Pseudomonas putida fpr – Ferredoxin--NADP reductase [Q88MD5]

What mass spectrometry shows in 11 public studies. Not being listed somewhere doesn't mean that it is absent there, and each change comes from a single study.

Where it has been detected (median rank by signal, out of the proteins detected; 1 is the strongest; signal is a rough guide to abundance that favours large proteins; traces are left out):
cultured cells  #240 of 1900 (10 studies, middle half 210 to 370)

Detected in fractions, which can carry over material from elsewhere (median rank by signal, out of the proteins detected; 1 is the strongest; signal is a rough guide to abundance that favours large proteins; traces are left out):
cultured cells, membranes  #190 of 2400 (1 study)

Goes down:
membrane-enriched fraction of cultured Pseudomonas putida BIRD-1 ΔaepXVW mutant cells | 2-aminoethylphosphonate as sole phosphorus source vs low phosphate | 2.6-fold (n=3)
Pseudomonas putida KT2440 wild-type strain cultures | acetate vs glucose as carbon source | 3.6-fold (n=3)
Pseudomonas putida KT2440 engineered strain 2595 | 24 h vs 8 h in deepwell plates | 1.5-fold (n=3)
Pseudomonas putida KT2440 engineered strain 2595 | 48 h vs 8 h in deepwell plates | 3.7-fold (n=3)
Pseudomonas putida KT2440 engineered strain 2595 | 24 h vs 8 h in tubes | 2.1-fold (n=3)
Pseudomonas putida KT2440 engineered strain 2595 | 48 h vs 8 h in tubes | 2-fold (n=3)